BSD domain-containing protein (At1g26300) in Arabidopsis thaliana [AT1G26300]

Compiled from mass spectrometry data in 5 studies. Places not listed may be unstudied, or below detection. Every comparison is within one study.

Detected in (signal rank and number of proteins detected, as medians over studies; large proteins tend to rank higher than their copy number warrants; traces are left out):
* seedling; #2500 of 4900 (2 studies, 2400 to 2700)
* mature pollen; #2400 of 3700 (1 study)
* whole plant; #4200 of 8500 (2 studies, 3800 to 4500)

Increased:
* nitrogen starvation vs control with nitrogen, in atg5 knockout — Arabidopsis thaliana plants — 2.2× (n=4)
* nitrogen starvation vs control with nitrogen, in atg7 knockout — Arabidopsis thaliana plants — 1.7× (n=4)
* carbon starvation vs control with carbon, in atg8 nine-gene mutant — Arabidopsis thaliana plants — 2× (n=4)
* nitrogen starvation vs control with nitrogen, in atg8 nine-gene mutant — Arabidopsis thaliana plants — 1.6× (n=4)